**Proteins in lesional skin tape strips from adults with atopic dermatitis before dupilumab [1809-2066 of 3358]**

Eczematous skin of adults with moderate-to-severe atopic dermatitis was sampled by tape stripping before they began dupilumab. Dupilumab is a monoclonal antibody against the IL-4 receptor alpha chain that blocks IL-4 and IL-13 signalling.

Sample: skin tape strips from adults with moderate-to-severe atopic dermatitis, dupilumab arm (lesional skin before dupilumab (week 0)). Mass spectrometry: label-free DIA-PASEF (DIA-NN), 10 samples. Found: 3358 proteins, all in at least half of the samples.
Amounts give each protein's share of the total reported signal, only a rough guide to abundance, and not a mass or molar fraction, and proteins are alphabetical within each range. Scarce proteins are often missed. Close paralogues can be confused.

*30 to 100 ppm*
gene	accession	description
AARS1	P49588	Alanine--tRNA ligase, cytoplasmic
ABHD17B	Q5VST6	Alpha/beta hydrolase domain-containing protein 17B
ACAA2	P42765	3-ketoacyl-CoA thiolase, mitochondrial
ACTR1A	P61163	Alpha-centractin
AKR7A2	O43488	Aflatoxin B1 aldehyde reductase member 2
ANK3	Q12955	Ankyrin-3
ARAP2	Q8WZ64	Arf-GAP with Rho-GAP domain, ANK repeat and PH domain-containing protein 2
ARHGEF1	Q92888	Rho guanine nucleotide exchange factor 1
ATP5MF	P56134	ATP synthase F(0) complex subunit f, mitochondrial
CAMP	P49913	Cathelicidin antimicrobial peptide
CASK	O14936	Peripheral plasma membrane protein CASK
CFHR1	Q03591	Complement factor H-related protein 1
CIAPIN1	Q6FI81	Anamorsin
COPE	O14579	Coatomer subunit epsilon
CSNK2A1	P68400	Casein kinase II subunit alpha
CYBB	P04839	NADPH oxidase 2
CYC1	P08574	Cytochrome c1, heme protein, mitochondrial
CYP4F12	Q9HCS2	Cytochrome P450 4F12
CYP51A1	Q16850	Lanosterol 14-alpha demethylase
DDX60	Q8IY21	Probable ATP-dependent RNA helicase DDX60
DHRS7	Q9Y394	Dehydrogenase/reductase SDR family member 7
DNAJA2	O60884	DnaJ homolog subfamily A member 2
DNAJA4	Q8WW22	DnaJ homolog subfamily A member 4
ECHDC1	Q9NTX5	Ethylmalonyl-CoA decarboxylase
EIF4G2	P78344	Eukaryotic translation initiation factor 4 gamma 2
ELOVL4	Q9GZR5	Very long chain fatty acid elongase 4
EPHX2	P34913	Bifunctional epoxide hydrolase 2
ETHE1	O95571	Persulfide dioxygenase ETHE1, mitochondrial
FAM3C	Q92520	Protein FAM3C
FAM83B	Q5T0W9	Protein FAM83B
FAM83G	A6ND36	Protein FAM83G
FHL2	Q14192	Four and a half LIM domains protein 2
FKBP5	Q13451	Peptidyl-prolyl cis-trans isomerase FKBP5
FLII	Q13045	Protein flightless-1 homolog
GALNT1	Q10472	Polypeptide N-acetylgalactosaminyltransferase 1
GAR1	Q9NY12	H/ACA ribonucleoprotein complex subunit 1
GIPC1	O14908	PDZ domain-containing protein GIPC1
HNRNPF	P52597	Heterogeneous nuclear ribonucleoprotein F
HPCAL1	P37235	Hippocalcin-like protein 1
IGLV3-19	P01714	Immunoglobulin lambda variable 3-19
ITGB4	P16144	Integrin beta-4
KPNA3	O00505	Importin subunit alpha-4
KRT73	Q86Y46	Keratin, type II cytoskeletal 73
KYAT3	Q6YP21	Kynurenine--oxoglutarate transaminase 3
LBR	Q14739	Delta(14)-sterol reductase LBR
LEMD2	Q8NC56	LEM domain-containing protein 2
LIPA	P38571	Lysosomal acid lipase/cholesteryl ester hydrolase
LSM6	P62312	U6 snRNA-associated Sm-like protein LSm6
MAOA	P21397	Amine oxidase [flavin-containing] A
MATR3	P43243	Matrin-3
MLEC	Q14165	Malectin
MOB1B/MOB1A	Q7L9L4	MOB kinase activator 1B
NAGLU	P54802	Alpha-N-acetylglucosaminidase
NEU1	Q99519	Sialidase-1
NT5C	Q8TCD5	5'(3')-deoxyribonucleotidase, cytosolic type
NUMA1	Q14980	Nuclear mitotic apparatus protein 1
OLFM4	Q6UX06	Olfactomedin-4
OSBPL2	Q9H1P3	Oxysterol-binding protein-related protein 2
OTUB2	Q96DC9	Ubiquitin thioesterase OTUB2
PFDN5	Q99471	Prefoldin subunit 5
PIGR	P01833	Polymeric immunoglobulin receptor
PPP5C	P53041	Serine/threonine-protein phosphatase 5
PTPN1	P18031	Tyrosine-protein phosphatase non-receptor type 1
RAB13	P51153	Ras-related protein Rab-13
RAB38	P57729	Ras-related protein Rab-38
RBM8A	Q9Y5S9	RNA-binding protein 8A
RIDA	P52758	2-iminobutanoate/2-iminopropanoate deaminase
RPA2	P15927	Replication protein A 32 kDa subunit
RPS6KA4	O75676	Ribosomal protein S6 kinase alpha-4
RPTN	Q6XPR3	Repetin
SART3	Q15020	Spliceosome associated factor 3, U4/U6 recycling protein
SEPHS1	P49903	Selenide, water dikinase 1
SEPTIN10	Q9P0V9	Septin-10
SLC25A24	Q6NUK1	Mitochondrial adenyl nucleotide antiporter SLC25A24
SLC35F6	Q8N357	Solute carrier family 35 member F6
SMU1	Q2TAY7	WD40 repeat-containing protein SMU1
SRPRA	P08240	Signal recognition particle receptor subunit alpha
STK38	Q15208	Serine/threonine-protein kinase 38
SUN1	O94901	SUN domain-containing protein 1
TACSTD2	P09758	Tumor-associated calcium signal transducer 2
TMED4	Q7Z7H5	Transmembrane emp24 domain-containing protein 4
TOMM40	O96008	Mitochondrial import receptor subunit TOM40 homolog
VMA21	Q3ZAQ7	Vacuolar ATPase assembly integral membrane protein VMA21
VPS25	Q9BRG1	Vacuolar protein-sorting-associated protein 25
VPS28	Q9UK41	Vacuolar protein sorting-associated protein 28 homolog
XPOT	O43592	Exportin-T
ZNF207	O43670	BUB3-interacting and GLEBS motif-containing protein ZNF207

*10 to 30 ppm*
gene	protein_id	protein
ABCF2	Q9UG63	ATP-binding cassette sub-family F member 2
ABR	Q12979	Active breakpoint cluster region-related protein
ACAP2	Q15057	Arf-GAP with coiled-coil, ANK repeat and PH domain-containing protein 2
ACP2	P11117	Lysosomal acid phosphatase
ACP5	P13686	Tartrate-resistant acid phosphatase type 5
ADRM1	Q16186	Proteasomal ubiquitin receptor ADRM1
AHCYL2	Q96HN2	Adenosylhomocysteinase 3
AKR1C2	P52895	Aldo-keto reductase family 1 member C2
AP3M1	Q9Y2T2	AP-3 complex subunit mu-1
ARHGEF37	A1IGU5	Rho guanine nucleotide exchange factor 37
ATP13A4	Q4VNC1	Probable cation-transporting ATPase 13A4
ATRN	O75882	Attractin
BCKDHB	P21953	2-oxoisovalerate dehydrogenase subunit beta, mitochondrial
BDH2	Q9BUT1	Dehydrogenase/reductase SDR family member 6
BPNT2	Q9NX62	Golgi-resident adenosine 3',5'-bisphosphate 3'-phosphatase
BTD	P43251	Biotinidase
CALCOCO1	Q9P1Z2	Calcium-binding and coiled-coil domain-containing protein 1
CAPN7	Q9Y6W3	Calpain-7
CCDC6	Q16204	Coiled-coil domain-containing protein 6
CDK5	Q00535	Cyclin-dependent kinase 5
CNOT1	A5YKK6	CCR4-NOT transcription complex subunit 1
COPS2	P61201	COP9 signalosome complex subunit 2
CPSF6	Q16630	Cleavage and polyadenylation specificity factor subunit 6
CRYBG2	Q8N1P7	Beta/gamma crystallin domain-containing protein 2
CSRP1	P21291	Cysteine and glycine-rich protein 1
CUL5	Q93034	Cullin-5
DDAH2	O95865	Putative hydrolase DDAH2
DDB2	Q92466	DNA damage-binding protein 2
DDX46	Q7L014	Probable ATP-dependent RNA helicase DDX46
DNAJA1	P31689	DnaJ homolog subfamily A member 1
DNAJB11	Q9UBS4	DnaJ homolog subfamily B member 11
ECPAS	Q5VYK3	Proteasome adapter and scaffold protein ECM29
EIF2B5	Q13144	Translation initiation factor eIF2B subunit epsilon
ELAVL1	Q15717	ELAV-like protein 1
ENOPH1	Q9UHY7	Enolase-phosphatase E1
ERGIC3	Q9Y282	Endoplasmic reticulum-Golgi intermediate compartment protein 3
ERH	P84090	Enhancer of rudimentary homolog
ERLEC1	Q96DZ1	Endoplasmic reticulum lectin 1
ETFA	P13804	Electron transfer flavoprotein subunit alpha, mitochondrial
EXOC7	Q9UPT5	Exocyst complex component 7
EXOC8	Q8IYI6	Exocyst complex component 8
FAM120A	Q9NZB2	Constitutive coactivator of PPAR-gamma-like protein 1
FUCA2	Q9BTY2	Plasma alpha-L-fucosidase
GAPVD1	Q14C86	GTPase-activating protein and VPS9 domain-containing protein 1
GFPT1	Q06210	Glutamine--fructose-6-phosphate aminotransferase [isomerizing] 1
GGT6	Q6P531	Glutathione hydrolase 6
GNB4	Q9HAV0	Guanine nucleotide-binding protein subunit beta-4
GOLGA2	Q08379	Golgin subfamily A member 2
GORASP2	Q9H8Y8	Golgi reassembly-stacking protein 2
GPS1	Q13098	COP9 signalosome complex subunit 1
GYS1	P13807	Glycogen [starch] synthase, muscle
HABP2	Q14520	Factor VII-activating protease
HDAC6	Q9UBN7	Protein deacetylase HDAC6
HLA-DQB1	P01920	HLA class II histocompatibility antigen, DQ beta 1 chain
HSPA14	Q0VDF9	Heat shock 70 kDa protein 14
IGHV3-64D	A0A0J9YX35	Immunoglobulin heavy variable 3-64D
IL1F10	Q8WWZ1	Interleukin-1 family member 10
IL1R2	P27930	Interleukin-1 receptor type 2
KEAP1	Q14145	Kelch-like ECH-associated protein 1
KIF1B	O60333	Kinesin-like protein KIF1B
KIFC3	Q9BVG8	Kinesin-like protein KIFC3
KLC1	Q07866	Kinesin light chain 1
KLHL18	O94889	Kelch-like protein 18
KPNA4	O00629	Importin subunit alpha-3
KRT71	Q3SY84	Keratin, type II cytoskeletal 71
KRT8	P05787	Keratin, type II cytoskeletal 8
LAD1	O00515	Ladinin-1
LARP1	Q6PKG0	La-related protein 1
LASP1	Q14847	LIM and SH3 domain protein 1
LGALS8	O00214	Galectin-8
LONP1	P36776	Lon protease homolog, mitochondrial
LRCH1	Q9Y2L9	Leucine-rich repeat and calponin homology domain-containing protein 1
LRPPRC	P42704	Leucine-rich PPR motif-containing protein, mitochondrial
LRRC20	Q8TCA0	Leucine-rich repeat-containing protein 20
LSM4	Q9Y4Z0	U6 snRNA-associated Sm-like protein LSm4
LSR	Q86X29	Lipolysis-stimulated lipoprotein receptor
MAN2B2	Q9Y2E5	Epididymis-specific alpha-mannosidase
MAP2	P11137	Microtubule-associated protein 2
MAP2K4	P45985	Dual specificity mitogen-activated protein kinase kinase 4
MAPK3	P27361	Mitogen-activated protein kinase 3
MAPRE1	Q15691	Microtubule-associated protein RP/EB family member 1
MARK2	Q7KZI7	Serine/threonine-protein kinase MARK2
MAT2A	P31153	S-adenosylmethionine synthase isoform type-2
MGST3	O14880	Glutathione S-transferase 3, mitochondrial
MYADM	Q96S97	Myeloid-associated differentiation marker
MYOF	Q9NZM1	Myoferlin
NADSYN1	Q6IA69	Glutamine-dependent NAD(+) synthetase
NAPG	Q99747	Gamma-soluble NSF attachment protein
NDUFA13	Q9P0J0	NADH dehydrogenase [ubiquinone] 1 alpha subcomplex subunit 13
NDUFB1	O75438	NADH dehydrogenase [ubiquinone] 1 beta subcomplex subunit 1
NDUFS7	O75251	NADH dehydrogenase [ubiquinone] iron-sulfur protein 7, mitochondrial
NMNAT1	Q9HAN9	Nicotinamide/nicotinic acid mononucleotide adenylyltransferase 1
NOP56	O00567	Nucleolar protein 56
NUP188	Q5SRE5	Nucleoporin NUP188
NUP205	Q92621	Nuclear pore complex protein Nup205
NUP210	Q8TEM1	Nuclear pore membrane glycoprotein 210
OXCT1	P55809	Succinyl-CoA:3-ketoacid coenzyme A transferase 1, mitochondrial
PAAF1	Q9BRP4	Proteasomal ATPase-associated factor 1
PAIP1	Q9H074	Polyadenylate-binding protein-interacting protein 1
PARD6G	Q9BYG4	Partitioning defective 6 homolog gamma
PDE12	Q6L8Q7	2',5'-phosphodiesterase 12
PDHB	P11177	Pyruvate dehydrogenase E1 component subunit beta, mitochondrial
PDLIM7	Q9NR12	PDZ and LIM domain protein 7
PFDN2	Q9UHV9	Prefoldin subunit 2
PFDN6	O15212	Prefoldin subunit 6
PGM3	O95394	Phosphoacetylglucosamine mutase
PIK3C2A	O00443	Phosphatidylinositol 4-phosphate 3-kinase C2 domain-containing subunit alpha
PML	P29590	Protein PML
PMM2	O15305	Phosphomannomutase 2
PPIH	O43447	Peptidyl-prolyl cis-trans isomerase H
PPP2R5E	Q16537	Serine/threonine-protein phosphatase 2A 56 kDa regulatory subunit epsilon isoform
PTPN12	Q05209	Tyrosine-protein phosphatase non-receptor type 12
QTRT1	Q9BXR0	Queuine tRNA-ribosyltransferase catalytic subunit 1
RAB24	Q969Q5	Ras-related protein Rab-24
RANBP2	P49792	E3 SUMO-protein ligase RanBP2
RBM39	Q14498	RNA-binding protein 39
RETSAT	Q6NUM9	All-trans-retinol 13,14-reductase
RLIG1	Q8N999	RNA ligase 1
RPA1	P27694	Replication protein A 70 kDa DNA-binding subunit
RPL28	P46779	Large ribosomal subunit protein eL28
RRAGA	Q7L523	Ras-related GTP-binding protein A
RRM1	P23921	Ribonucleoside-diphosphate reductase large subunit
RTRAF	Q9Y224	RNA transcription, translation and transport factor protein
SARNP	P82979	SAP domain-containing ribonucleoprotein
SCGB2A1	O75556	Mammaglobin-B
SDHB	P21912	Succinate dehydrogenase [ubiquinone] iron-sulfur subunit, mitochondrial
SEH1L	Q96EE3	Nucleoporin SEH1
SEL1L	Q9UBV2	Protein sel-1 homolog 1
SEPTIN2	Q15019	Septin-2
SH3BP1	Q9Y3L3	SH3 domain-binding protein 1
SIDT2	Q8NBJ9	SID1 transmembrane family member 2
SKIC3	Q6PGP7	Superkiller complex protein 3
SLC44A2	Q8IWA5	Choline transporter-like protein 2
SLK	Q9H2G2	STE20-like serine/threonine-protein kinase
SMAP2	Q8WU79	Stromal membrane-associated protein 2
SMARCA1	P28370	SWI/SNF-related matrix-associated actin-dependent regulator of chromatin subfamily A member 1
SNAPIN	O95295	SNARE-associated protein Snapin
SNRNP40	Q96DI7	U5 small nuclear ribonucleoprotein 40 kDa protein
SPAG9	O60271	C-Jun-amino-terminal kinase-interacting protein 4
SRP72	O76094	Signal recognition particle subunit SRP72
SRPK1	Q96SB4	SRSF protein kinase 1
STAT5A	P42229	Signal transducer and activator of transcription 5A
STRN3	Q13033	Striatin-3
SUMF2	Q8NBJ7	Inactive C-alpha-formylglycine-generating enzyme 2
SUN2	Q9UH99	SUN domain-containing protein 2
TBC1D22A	Q8WUA7	TBC1 domain family member 22A
TBCA	O75347	Tubulin-specific chaperone A
TES	Q9UGI8	Testin
TIMM8A	O60220	Mitochondrial import inner membrane translocase subunit Tim8 A
TMEM45A	Q9NWC5	Transmembrane protein 45A
TNPO1	Q92973	Transportin-1
TOP1	P11387	DNA topoisomerase 1
TP53I3	Q53FA7	Quinone oxidoreductase PIG3
TRADD	Q15628	Tumor necrosis factor receptor type 1-associated DEATH domain protein
TRAPPC8	Q9Y2L5	Trafficking protein particle complex subunit 8
TRIM33	Q9UPN9	E3 ubiquitin-protein ligase TRIM33
TRPM4	Q8TD43	Transient receptor potential cation channel subfamily M member 4
TTC39C	Q8N584	Tetratricopeptide repeat protein 39C
UBE2R2	Q712K3	Ubiquitin-conjugating enzyme E2 R2
UBE4A	Q14139	Ubiquitin conjugation factor E4 A
UBLCP1	Q8WVY7	Ubiquitin-like domain-containing CTD phosphatase 1
UGCG	Q16739	Ceramide glucosyltransferase
UQCRB	P14927	Cytochrome b-c1 complex subunit 7
UROD	P06132	Uroporphyrinogen decarboxylase
VPS33A	Q96AX1	Vacuolar protein sorting-associated protein 33A
WASF2	Q9Y6W5	Actin-binding protein WASF2
WDR43	Q15061	WD repeat-containing protein 43
WDR5	P61964	WD repeat-containing protein 5
XPNPEP1	Q9NQW7	Xaa-Pro aminopeptidase 1
ZC3HAV1	Q7Z2W4	Zinc finger CCCH-type antiviral protein 1
ZZEF1	O43149	Zinc finger ZZ-type and EF-hand domain-containing protein 1